TGGT1_231910 – ATP synthase F1 gamma subunit, Toxoplasma gondii [A0A125YUH0]

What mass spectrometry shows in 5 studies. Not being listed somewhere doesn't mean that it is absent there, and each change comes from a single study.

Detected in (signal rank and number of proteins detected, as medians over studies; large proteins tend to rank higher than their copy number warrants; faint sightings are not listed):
tachyzoites	rank 510 of 4400 (3 studies, 500 to 530)
cultured cells	rank 620 of 2600 (1 study)

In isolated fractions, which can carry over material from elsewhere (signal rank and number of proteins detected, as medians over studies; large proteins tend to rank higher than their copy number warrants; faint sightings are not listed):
tachyzoites, cytoskeleton	rank 260 of 980 (1 study)